# Paw skin sphingolipids after serine-supplemented versus control diet in previously serine/glycine-depleted mice

Aged male C57BL/6J mice were first kept on a diet lacking serine and glycine. They were then switched for four months to either a serine-supplemented diet or the standard control diet, and sphingolipids in paw skin were measured with a targeted panel. Extra serine is expected to push serine palmitoyltransferase away from using alanine, which lowers production of 1-deoxysphingolipids.

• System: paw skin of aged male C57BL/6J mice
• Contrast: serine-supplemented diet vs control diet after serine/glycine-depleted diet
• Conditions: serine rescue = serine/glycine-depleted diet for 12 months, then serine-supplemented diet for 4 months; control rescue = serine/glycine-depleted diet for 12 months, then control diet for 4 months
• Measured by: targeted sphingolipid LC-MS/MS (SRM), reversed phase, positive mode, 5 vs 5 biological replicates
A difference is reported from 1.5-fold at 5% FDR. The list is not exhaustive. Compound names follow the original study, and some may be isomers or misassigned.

Of 35 compounds tested, none was higher and 3 lower in “serine rescue” than in “control rescue”.

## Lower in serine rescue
Cer 18:0;O/18:0: 2.3-fold; Cer 18:0;O/20:0: 1.9-fold; Cer 18:0;O/22:0: 1.6-fold.

The three species that pass the test, all lower with serine supplementation, are 1-deoxydihydroceramides (Cer 18:0;O with 18:0, 20:0 or 22:0 chains).